## NPC2 – Phosphatidylglycerol/phosphatidylinositol transfer protein, Saccharomyces cerevisiae [Q12408]

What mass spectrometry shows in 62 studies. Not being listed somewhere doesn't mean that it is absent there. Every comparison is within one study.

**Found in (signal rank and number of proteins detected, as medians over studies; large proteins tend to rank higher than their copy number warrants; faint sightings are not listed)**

colonies  rank 440 of 2500 (1 study)
cultured cells  rank 1200 of 3300 (55 studies, middle half 660 to 1600)

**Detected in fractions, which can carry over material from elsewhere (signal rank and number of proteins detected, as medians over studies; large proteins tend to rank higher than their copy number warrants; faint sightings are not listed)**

cultured cells, vacuoles  rank 220 of 2000 (2 studies, 140 to 300)
cultured cells, mitochondria  rank 680 of 4100 (1 study)

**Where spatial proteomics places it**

vacuole  yeast cells

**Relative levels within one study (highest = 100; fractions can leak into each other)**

fractions of cultured cells: whole 100, ER membranes, Rtn1 immunoisolation 27, crude membranes 22, carbonate-washed membranes 10
fractions of cultured cells: 50 kDa filter retentate 100, 100 kDa filter retentate 20, 30 kDa filter retentate 9

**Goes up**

Saccharomyces cerevisiae chemostat cultures at dilution rate 0.2 per hour; nitrogen limitation (C/N 50) vs carbon limitation: 1.5x (n=2)
Saccharomyces cerevisiae cells grown in synthetic complete glucose medium; ups1Δ vs wild type: 2.7x (n=4)
Saccharomyces cerevisiae cells; 42 °C for 60 min vs 25 °C, wild type: 3.9x (n=3)
Saccharomyces cerevisiae cells; 42 °C for 60 min vs 25 °C, Hsf1-depleted Msn2/4-deleted cells: 3.3x (n=3)
Saccharomyces cerevisiae cells; Hsf1 depletion with Msn2/Msn4 deletion vs wild type, at 42 °C for 60 min: 1.7x (n=3)
Saccharomyces cerevisiae BY4741 cells grown in YPD; 41°C for 4 h vs 25°C, in wild-type: 3.8x (n=3)
clarified lysate of Saccharomyces cerevisiae BY4742 cells from log-phase culture; desiccated and rehydrated soluble fraction vs total lysate: 3.2x (n=3)

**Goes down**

chromatin fraction of alpha-factor G1-arrested Saccharomyces cerevisiae cells; Zeocin vs untreated, in wild-type cells: 1.7x (n=3)
Saccharomyces cerevisiae cells; 2 h recovery vs YPE growth, wild type: 1.6x (n=3)
Saccharomyces cerevisiae W303-derived yeast cells; atg13 deletion vs wild type, both under nitrogen starvation: 3.5x (n=3)
Saccharomyces cerevisiae W303-derived yeast cells; atg13 pho81 double deletion vs wild type, both under nitrogen starvation: 4.1x (n=3)